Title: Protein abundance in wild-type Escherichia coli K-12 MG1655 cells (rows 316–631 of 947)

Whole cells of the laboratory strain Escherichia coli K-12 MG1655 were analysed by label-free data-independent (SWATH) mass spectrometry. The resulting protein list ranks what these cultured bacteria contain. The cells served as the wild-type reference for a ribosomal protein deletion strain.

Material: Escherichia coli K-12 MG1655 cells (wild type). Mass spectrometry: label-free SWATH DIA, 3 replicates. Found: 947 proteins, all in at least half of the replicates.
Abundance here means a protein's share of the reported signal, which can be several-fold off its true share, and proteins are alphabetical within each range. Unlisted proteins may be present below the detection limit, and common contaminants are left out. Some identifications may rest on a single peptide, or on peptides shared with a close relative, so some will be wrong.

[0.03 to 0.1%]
acpP, Acyl carrier protein [P0A6A8]
acs, Acetyl-coenzyme A synthetase [P27550]
add, Adenosine deaminase [P22333]
aroG, Phospho-2-dehydro-3-deoxyheptonate aldolase, Phe-sensitive [P0AB91]
can, Carbonic anhydrase 2 [P61517]
clpA, ATP-dependent Clp protease ATP-binding subunit ClpA [P0ABH9]
cspE, Cold shock-like protein CspE [P0A972]
cyoB, Cytochrome bo(3) ubiquinol oxidase subunit 1 [P0ABI8]
dadA, D-amino acid dehydrogenase [P0A6J5]
def, Peptide deformylase [P0A6K3]
deoA, Thymidine phosphorylase [P07650]
dxs, 1-deoxy-D-xylulose-5-phosphate synthase [P77488]
fabD, Malonyl CoA-acyl carrier protein transacylase [P0AAI9]
fabF, 3-oxoacyl-[acyl-carrier-protein] synthase 2 [P0AAI5]
fabZ, 3-hydroxyacyl-[acyl-carrier-protein] dehydratase FabZ [P0A6Q6]
fbp, Fructose-1,6-bisphosphatase class 1 [P0A993]
fdhE, Protein FdhE [P13024]
fnr, Fumarate and nitrate reduction regulatory protein [P0A9E5]
frsA, Esterase FrsA [P04335]
fur, Ferric uptake regulation protein [P0A9A9]
gabT, 4-aminobutyrate aminotransferase GabT [P22256]
galU, UTP--glucose-1-phosphate uridylyltransferase [P0AEP3]
gatD, Galactitol 1-phosphate 5-dehydrogenase [P0A9S3]
glf, UDP-galactopyranose mutase [P37747]
glnB, Nitrogen regulatory protein P-II 1 [P0A9Z1]
grcA, Autonomous glycyl radical cofactor [P68066]
hchA, Protein/nucleic acid deglycase 1 [P31658]
lpp, Major outer membrane lipoprotein Lpp [P69776]
lptB, Lipopolysaccharide export system ATP-binding protein LptB [P0A9V1]
maeA, NAD-dependent malic enzyme [P26616]
maeB, NADP-dependent malic enzyme [P76558]
malK, Maltose/maltodextrin import ATP-binding protein MalK [P68187]
manA, Mannose-6-phosphate isomerase [P00946]
mglB, D-galactose/methyl-galactoside binding periplasmic protein MglB [P0AEE5]
mgtA, Magnesium-transporting ATPase, P-type 1 [P0ABB8]
minE, Cell division topological specificity factor [P0A734]
mlaD, Intermembrane phospholipid transport system binding protein MlaD [P64604]
mrp, Iron-sulfur cluster carrier protein [P0AF08]
mtlA, PTS system mannitol-specific EIICBA component [P00550]
nanE, Putative N-acetylmannosamine-6-phosphate 2-epimerase [P0A761]
napA, Periplasmic nitrate reductase [P33937]
narH, Respiratory nitrate reductase 1 beta chain [P11349]
nfsA, Oxygen-insensitive NADPH nitroreductase [P17117]
nirB, Nitrite reductase (NADH) large subunit [P08201]
obgE, GTPase ObgE/CgtA [P42641]
ompR, DNA-binding dual transcriptional regulator OmpR [P0AA16]
panB, 3-methyl-2-oxobutanoate hydroxymethyltransferase [P31057]
panC, Pantothenate synthetase [P31663]
pdxB, Erythronate-4-phosphate dehydrogenase [P05459]
pepQ, Xaa-Pro dipeptidase [P21165]
pmbA, Metalloprotease PmbA [P0AFK0]
polA, DNA polymerase I [P00582]
potD, Spermidine/putrescine-binding periplasmic protein [P0AFK9]
ppnN, Pyrimidine/purine nucleotide 5'-monophosphate nucleosidase [P0ADR8]
ptsG, PTS system glucose-specific EIICB component [P69786]
purE, N5-carboxyaminoimidazole ribonucleotide mutase [P0AG18]
purU, Formyltetrahydrofolate deformylase [P37051]
pyrH, Uridylate kinase [P0A7E9]
rbfA, 30S ribosome-binding factor [P0A7G2]
recA, Protein RecA [P0A7G6]
rfbA, Glucose-1-phosphate thymidylyltransferase 1 [P37744]
rfbC, dTDP-4-dehydrorhamnose 3,5-epimerase [P37745]
rfbD, dTDP-4-dehydrorhamnose reductase [P37760]
ribE, 6,7-dimethyl-8-ribityllumazine synthase [P61714]
rimM, Ribosome maturation factor RimM [P0A7X6]
rlmI, Ribosomal RNA large subunit methyltransferase I [P75876]
rluB, Ribosomal large subunit pseudouridine synthase B [P37765]
rnc, Ribonuclease 3 [P0A7Y0]
rpmF, Large ribosomal subunit protein bL32 [P0A7N4]
slp, Outer membrane protein Slp [P37194]
speA, Biosynthetic arginine decarboxylase [P21170]
speB, Agmatinase [P60651]
speE, Polyamine aminopropyltransferase [P09158]
stpA, DNA-binding protein StpA [P0ACG1]
surA, Chaperone SurA [P0ABZ6]
thrA, Bifunctional aspartokinase/homoserine dehydrogenase 1 [P00561]
thrC, Threonine synthase [P00934]
tolB, Tol-Pal system protein TolB [P0A855]
topA, DNA topoisomerase 1 [P06612]
treB, PTS system trehalose-specific EIIBC component [P36672]
trmB, tRNA (guanine-N(7)-)-methyltransferase [P0A8I5]
trpS, Tryptophan--tRNA ligase [P00954]
trxB, Thioredoxin reductase [P0A9P4]
tyrS, Tyrosine--tRNA ligase [P0AGJ9]
ucpA, Oxidoreductase UcpA [P37440]
uxuB, D-mannonate oxidoreductase [P39160]
wzzB, Chain length determinant protein [P76372]
ybgI, GTP cyclohydrolase 1 type 2 homolog [P0AFP6]
ybjP, Uncharacterized lipoprotein YbjP [P75818]
ycaO, Ribosomal protein S12 methylthiotransferase accessory factor YcaO [P75838]
yceD, Large ribosomal RNA subunit accumulation protein YceD [P0AB28]
ydfG, NADP-dependent 3-hydroxy acid dehydrogenase YdfG [P39831]
ydgA, Protein YdgA [P77804]
ydgH, Protein YdgH [P76177]
ydjA, Putative NAD(P)H nitroreductase YdjA [P0ACY1]
yeaD, Putative glucose-6-phosphate 1-epimerase [P39173]
yfbU, UPF0304 protein YfbU [P0A8W8]
yfiF, Uncharacterized tRNA/rRNA methyltransferase YfiF [P0AGJ5]
yggX, Probable Fe(2+)-trafficking protein [P0A8P3]
ygiF, Inorganic triphosphatase [P30871]
yihD, Protein YihD [P0ADP9]

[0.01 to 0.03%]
acrB, Multidrug efflux pump subunit AcrB [P31224]
acuI, Probable acrylyl-CoA reductase AcuI [P26646]
allR, HTH-type transcriptional repressor AllR [P0ACN4]
aroA, 3-phosphoshikimate 1-carboxyvinyltransferase [P0A6D3]
aroB, 3-dehydroquinate synthase [P07639]
aroK, Shikimate kinase 1 [P0A6D7]
atpC, ATP synthase epsilon chain [P0A6E6]
bamB, Outer membrane protein assembly factor BamB [P77774]
bamD, Outer membrane protein assembly factor BamD [P0AC02]
bcp, Peroxiredoxin Bcp [P0AE52]
bglX, Periplasmic beta-glucosidase [P33363]
btuB, Vitamin B12 transporter BtuB [P06129]
chrR, Quinone reductase [P0AGE6]
cmk, Cytidylate kinase [P0A6I0]
coaBC, Coenzyme A biosynthesis bifunctional protein CoaBC [P0ABQ0]
cpdB, 2',3'-cyclic-nucleotide 2'-phosphodiesterase/3'-nucleotidase [P08331]
cpxR, Transcriptional regulatory protein CpxR [P0AE88]
crl, Sigma factor-binding protein Crl [P24251]
cysS, Cysteine--tRNA ligase [P21888]
dacC, D-alanyl-D-alanine carboxypeptidase DacC [P08506]
dapE, Succinyl-diaminopimelate desuccinylase [P0AED7]
ddlB, D-alanine--D-alanine ligase B [P07862]
dhaK, PEP-dependent dihydroxyacetone kinase, dihydroxyacetone-binding subunit DhaK [P76015]
dksA, RNA polymerase-binding transcription factor DksA [P0ABS1]
dnaJ, Chaperone protein DnaJ [P08622]
dolP, Outer membrane lipoprotein DolP [P64596]
dsdA, D-serine dehydratase [P00926]
dut, Deoxyuridine 5'-triphosphate nucleotidohydrolase [P06968]
eco, Ecotin [P23827]
engB, Probable GTP-binding protein EngB [P0A6P7]
fabA, 3-hydroxydecanoyl-[acyl-carrier-protein] dehydratase [P0A6Q3]
fbaB, Fructose-bisphosphate aldolase class 1 [P0A991]
fdoH, Formate dehydrogenase-O iron-sulfur subunit [P0AAJ5]
fldA, Flavodoxin 1 [P61949]
fmt, Methionyl-tRNA formyltransferase [P23882]
folE, GTP cyclohydrolase 1 [P0A6T5]
folP, Dihydropteroate synthase [P0AC13]
frmA, S-(hydroxymethyl)glutathione dehydrogenase [P25437]
frr, Ribosome-recycling factor [P0A805]
ftnA, Bacterial non-heme ferritin [P0A998]
galE, UDP-glucose 4-epimerase [P09147]
galM, Aldose 1-epimerase [P0A9C3]
glcB, Malate synthase G [P37330]
glmU, Bifunctional protein GlmU [P0ACC7]
glpB, Anaerobic glycerol-3-phosphate dehydrogenase subunit B [P13033]
glpC, Anaerobic glycerol-3-phosphate dehydrogenase subunit C [P0A996]
gltB, Glutamate synthase [NADPH] large chain [P09831]
gmk, Guanylate kinase [P60546]
gnsB, Protein GnsB [P77695]
gor, Glutathione reductase [P06715]
gpsA, Glycerol-3-phosphate dehydrogenase [NAD(P)+] [P0A6S7]
gpt, Xanthine-guanine phosphoribosyltransferase [P0A9M5]
grxC, Glutaredoxin 3 [P0AC62]
hdeA, Acid stress chaperone HdeA [P0AES9]
hemX, Protein HemX [P09127]
hflX, GTPase HflX [P25519]
hinT, Purine nucleoside phosphoramidase [P0ACE7]
hpt, Hypoxanthine phosphoribosyltransferase [P0A9M2]
hscA, Chaperone protein HscA [P0A6Z1]
hsdM, Type I restriction enzyme EcoKI methylase subunit [P08957]
hslV, ATP-dependent protease subunit HslV [P0A7B8]
hxpB, Hexitol phosphatase B [P77247]
hybC, Hydrogenase-2 large chain [P0ACE0]
ibpA, Small heat shock protein IbpA [P0C054]
iscU, Iron-sulfur cluster assembly scaffold protein IscU [P0ACD4]
ispA, Farnesyl diphosphate synthase [P22939]
ispB, Octaprenyl diphosphate synthase [P0AD57]
ispG, 4-hydroxy-3-methylbut-2-en-1-yl diphosphate synthase (flavodoxin) [P62620]
katE, Catalase HPII [P21179]
kdgK, 2-dehydro-3-deoxygluconokinase [P37647]
kdgR, HTH-type transcriptional regulator KdgR [P76268]
kdsB, 3-deoxy-manno-octulosonate cytidylyltransferase [P04951]
kdsC, 3-deoxy-D-manno-octulosonate 8-phosphate phosphatase KdsC [P0ABZ4]
ldhA, D-lactate dehydrogenase [P52643]
ligA, DNA ligase [P15042]
lpoA, Penicillin-binding protein activator LpoA [P45464]
lpxA, Acyl-[acyl-carrier-protein]--UDP-N-acetylglucosamine O-acyltransferase [P0A722]
lrp, Leucine-responsive regulatory protein [P0ACJ0]
ltaE, Low specificity L-threonine aldolase [P75823]
luxS, S-ribosylhomocysteine lyase [P45578]
malQ, 4-alpha-glucanotransferase [P15977]
maoP, Macrodomain Ori protein [P0ADN2]
map, Methionine aminopeptidase [P0AE18]
melA, Alpha-galactosidase [P06720]
metH, Methionine synthase [P13009]
mfd, Transcription-repair-coupling factor [P30958]
mgsA, Methylglyoxal synthase [P0A731]
mnmG, tRNA uridine 5-carboxymethylaminomethyl modification enzyme MnmG [P0A6U3]
moaB, Molybdenum cofactor biosynthesis protein B [P0AEZ9]
moaD, Molybdopterin synthase sulfur carrier subunit [P30748]
moeA, Molybdopterin molybdenumtransferase [P12281]
mog, Molybdopterin adenylyltransferase [P0AF03]
mprA, Transcriptional repressor MprA [P0ACR9]
mreC, Cell shape-determining protein MreC [P16926]
mscS, Small-conductance mechanosensitive channel [P0C0S1]
mukE, Chromosome partition protein MukE [P22524]
murB, UDP-N-acetylenolpyruvoylglucosamine reductase [P08373]
murE, UDP-N-acetylmuramoyl-L-alanyl-D-glutamate--2,6-diaminopimelate ligase [P22188]
murF, UDP-N-acetylmuramoyl-tripeptide--D-alanyl-D-alanine ligase [P11880]
nagA, N-acetylglucosamine-6-phosphate deacetylase [P0AF18]
nagD, Ribonucleotide monophosphatase NagD [P0AF24]
nanK, N-acetylmannosamine kinase [P45425]
nanY, 2,7-anhydro-N-acetylneuraminate hydratase [P39353]
narK, Nitrate/nitrite antiporter NarK [P10903]
nfuA, Fe/S biogenesis protein NfuA [P63020]
nrdB, Ribonucleoside-diphosphate reductase 1 subunit beta [P69924]
nrdD, Anaerobic ribonucleoside-triphosphate reductase [P28903]
nuoI, NADH-quinone oxidoreductase subunit I [P0AFD6]
nusB, Transcription antitermination protein NusB [P0A780]
ompC, Outer membrane porin C [P06996]
ompT, Protease 7 [P09169]
oppF, Oligopeptide transport ATP-binding protein OppF [P77737]
osmC, Peroxiredoxin OsmC [P0C0L2]
osmE, Osmotically-inducible putative lipoprotein OsmE [P0ADB1]
panZ, PanD regulatory factor [P37613]
parC, DNA topoisomerase 4 subunit A [P0AFI2]
pcnB, Poly(A) polymerase I [P0ABF1]
pdxH, Pyridoxine/pyridoxamine 5'-phosphate oxidase [P0AFI7]
pepE, Peptidase E [P0A7C6]
pflA, Pyruvate formate-lyase 1-activating enzyme [P0A9N4]
pgl, 6-phosphogluconolactonase [P52697]
potA, Spermidine/putrescine import ATP-binding protein PotA [P69874]
ppiB, Peptidyl-prolyl cis-trans isomerase B [P23869]
ppiC, Peptidyl-prolyl cis-trans isomerase C [P0A9L5]
proV, Glycine betaine/proline betaine transport system ATP-binding protein ProV [P14175]
proXp-y, Multifunctional Ser/Thr-tRNA deacylase ProXp-y [P64483]
psd, Phosphatidylserine decarboxylase proenzyme [P0A8K1]
pspA, Phage shock protein A [P0AFM6]
pth, Peptidyl-tRNA hydrolase [P0A7D1]
purC, Phosphoribosylaminoimidazole-succinocarboxamide synthase [P0A7D7]
purH, Bifunctional purine biosynthesis protein PurH [P15639]
purL, Phosphoribosylformylglycinamidine synthase [P15254]
qorA, Quinone oxidoreductase 1 [P28304]
queE, 7-carboxy-7-deazaguanine synthase [P64554]
raiA, Ribosome-associated inhibitor A [P0AD49]
rcsF, Outer membrane lipoprotein RcsF [P69411]
rhlB, ATP-dependent RNA helicase RhlB [P0A8J8]
rhlE, ATP-dependent RNA helicase RhlE [P25888]
ribB, 3,4-dihydroxy-2-butanone 4-phosphate synthase [P0A7J0]
ribC, Riboflavin synthase [P0AFU8]
rihA, Pyrimidine-specific ribonucleoside hydrolase RihA [P41409]
rihC, Non-specific ribonucleoside hydrolase RihC [P22564]
rimO, Ribosomal protein uS12 methylthiotransferase RimO [P0AEI4]
rlmL, Ribosomal RNA large subunit methyltransferase K/L [P75864]
rob, Right origin-binding protein [P0ACI0]
rodZ, Cytoskeleton protein RodZ [P27434]
roxA, Ribosomal protein uL16 3-hydroxylase [P27431]
rpiA, Ribose-5-phosphate isomerase A [P0A7Z0]
rpmC, Large ribosomal subunit protein uL29 [P0A7M6]
rpoD, RNA polymerase sigma factor RpoD [P00579]
rpsL, Small ribosomal subunit protein uS12 [P0A7S3]
rsmB, Ribosomal RNA small subunit methyltransferase B [P36929]
rsmC, Ribosomal RNA small subunit methyltransferase C [P39406]
rsmH, Ribosomal RNA small subunit methyltransferase H [P60390]
rsuA, Ribosomal small subunit pseudouridine synthase A [P0AA43]
selD, Selenide, water dikinase [P16456]
skp, Chaperone protein Skp [P0AEU7]
smpB, SsrA-binding protein [P0A832]
speD, S-adenosylmethionine decarboxylase proenzyme [P0A7F6]
srlB, PTS system glucitol/sorbitol-specific EIIA component [P05706]
srlE, PTS system glucitol/sorbitol-specific EIIB component [P56580]
srmB, ATP-dependent RNA helicase SrmB [P21507]
sseA, 3-mercaptopyruvate sulfurtransferase [P31142]
sthA, Soluble pyridine nucleotide transhydrogenase [P27306]
talA, Transaldolase A [P0A867]
tas, Protein tas [P0A9T4]
tdh, L-threonine 3-dehydrogenase [P07913]
thiI, tRNA sulfurtransferase [P77718]
thyA, Thymidylate synthase [P0A884]
tldD, Metalloprotease TldD [P0AGG8]
tolQ, Tol-Pal system protein TolQ [P0ABU9]
trhP, tRNA hydroxylation protein P [P76403]
trmD, tRNA (guanine-N(1)-)-methyltransferase [P0A873]
trmJ, tRNA (cytidine/uridine-2'-O-)-methyltransferase TrmJ [P0AE01]
truD, tRNA pseudouridine synthase D [Q57261]
tsaD, tRNA N6-adenosine threonylcarbamoyltransferase [P05852]
tyrB, Aromatic-amino-acid aminotransferase [P04693]
tyrR, HTH-type transcriptional regulatory protein TyrR [P07604]
uspE, Universal stress protein E [P0AAC0]
uspF, Universal stress protein F [P37903]
uspG, Universal stress protein UP12 [P39177]
uxuA, Mannonate dehydratase [P24215]
wbbK, Putative glycosyltransferase WbbK [P37751]
wrbA, NAD(P)H dehydrogenase (quinone) [P0A8G6]
xseB, Exodeoxyribonuclease 7 small subunit [P0A8G9]
xthA, Exodeoxyribonuclease III [P09030]
yacG, DNA gyrase inhibitor YacG [P0A8H8]
yadG, Uncharacterized ABC transporter ATP-binding protein YadG [P36879]
yajQ, Nucleotide-binding protein YajQ [P0A8E7]
ybaY, Uncharacterized lipoprotein YbaY [P77717]
ybhC, Putative acyl-CoA thioester hydrolase YbhC [P46130]
ybiT, Probable ATP-binding protein YbiT [P0A9U3]
ybjN, Uncharacterized protein YbjN [P0AAY6]
ybjX, Uncharacterized protein YbjX [P75829]
ycaC, Probable hydrolase YcaC [P21367]
ycaR, UPF0434 protein YcaR [P0AAZ7]
ycbZ, Putative Lon protease homolog [P75867]
ycfP, UPF0227 protein YcfP [P0A8E1]
ydhF, Oxidoreductase YdhF [P76187]
yedD, Uncharacterized lipoprotein YedD [P31063]
yeeZ, Protein YeeZ [P0AD12]
yeiP, Elongation factor P-like protein [P0A6N8]
yejK, Nucleoid-associated protein YejK [P33920]
yggE, Uncharacterized protein YggE [P0ADS6]
ygiW, Protein YgiW [P0ADU5]
yhbS, Uncharacterized N-acetyltransferase YhbS [P63417]
yicC, Endoribonuclease YicC [P23839]
yjhU, Uncharacterized transcriptional regulator YjhU [P39356]
ylaC, Inner membrane protein YlaC [P0AAS0]
yoaB, RutC family protein YoaB [P0AEB7]
yqjD, Uncharacterized protein YqjD [P64581]
yqjI, Transcriptional regulator YqjI [P64588]
yrdA, Protein YrdA [P0A9W9]
zapA, Cell division protein ZapA [P0ADS2]
zapG, Z-ring associated protein G [P0ADW3]